**HOXD13 (Homeobox protein Hox-D13) in Homo sapiens [P35453]**

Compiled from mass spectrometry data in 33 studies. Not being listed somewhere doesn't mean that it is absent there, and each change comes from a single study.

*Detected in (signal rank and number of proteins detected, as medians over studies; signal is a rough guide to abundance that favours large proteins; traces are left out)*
* Flp-In T-REx 293 cells — rank 3900 of 8300 (1 study)
* HEK293T cells — rank 3700 of 6800 (10 studies, middle half 3200 to 4200)
* HEK293T cells (Homo sapiens with Severe acute respiratory syndrome coronavirus 2) — rank 3500 of 5200 (1 study)
* Ewing sarcoma xenograft tumors (Homo sapiens with Mus musculus) — rank 3900 of 5600 (1 study)
* lentoid bodies — rank 5600 of 8700 (1 study)
* HEK293 cells — rank 5800 of 9000 (3 studies, 5100 to 7400)

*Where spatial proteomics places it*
* nucleoplasm — HEK293 cells
* cytosol, including cytoskeleton (UniProt gives nucleus) — U251 cells
* nucleus — HEK293 cells

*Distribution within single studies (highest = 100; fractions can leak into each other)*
* bone cancer cell lines 100, pleura cancer cell lines 6

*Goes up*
* chronic heat stress 39 °C for 1 day vs 37 °C, wild type, in human HEK293T cells: 1.8× (n=3)
* chronic heat stress 39 °C for 4 days vs 37 °C, wild type, in human HEK293T cells: 2.2× (n=3)
* cPDS vs untreated, in human HEK293T cells: 1.7× (n=5)
* erdafitinib-resistant vs parental, in human JMSU1 bladder cancer cells: 1.7× (n=3)

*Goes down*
* AOX expression in COX6B1 knockout vs COX6B1 knockout, in human HEK293 cells: 1.6× (n=3)
* NDUFAF1 knockout vs wild type, in human HEK293T cells: 1.5× (n=3)
* NDUFAF4 knockout vs wild type, in human HEK293T cells: 1.7× (n=3)
* venetoclax-azacitidine resistant subline vs parental, in human HL-60 acute myeloid leukemia cells: 1.8× (n=4)

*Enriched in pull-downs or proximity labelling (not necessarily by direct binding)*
* eGFP-FAN1 pull-down vs parental cells without GFP-FAN1, in GFP-Trap pull-downs from nuclear-enriched extracts of human HEK293 Flp-In T-REx cells: 4.2× (n=4)
* GlcNAz labeling vs no GlcNAz, in GlcNAz click-chemistry pull-downs from human HEK293T cells: 5.4× (n=3)
* N-terminal BirA-PAX3-FOXO1 proximity labelling vs BirA alone, in streptavidin pull-downs of biotinylated proteins from human HEK293T cells: quantified only in N-BirA PAX3-FOXO1 (n=4)
* C-terminal BirA-PAX3-FOXO1 proximity labelling vs BirA alone, in streptavidin pull-downs of biotinylated proteins from human HEK293T cells: quantified only in C-BirA PAX3-FOXO1 (n=4)
* MAFG miniTurbo pull-down (DMSO) vs NLS-miniTurbo control, in streptavidin pull-downs of biotinylated proteins from human HEK293T cells expressing miniTurbo fusions: quantified only in MAFG DMSO (n=2)
* C/EBPα p42-BirA vs BirA alone, in neutravidin pull-downs of biotinylated proteins from human NB4 cells expressing BirA ligase: 81× (n=8)
* C/EBPα p30-BirA vs BirA alone, in neutravidin pull-downs of biotinylated proteins from human NB4 cells expressing BirA ligase: 23× (n=4)
* EZH2 ProtA-TurboID vs IgG control, after DMSO, in human NCI-H69 small cell lung cancer cells: 2.6× (n=3)

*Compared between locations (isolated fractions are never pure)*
* nuclear fraction vs cytoplasmic fraction, in Homo sapiens HEK293F cells: quantified only in nucleus input (n=4)
* microsomes vs cell lysate, in human HEK293T cells expressing cleavable epitope-tagged REEP5: 2× higher (n=3)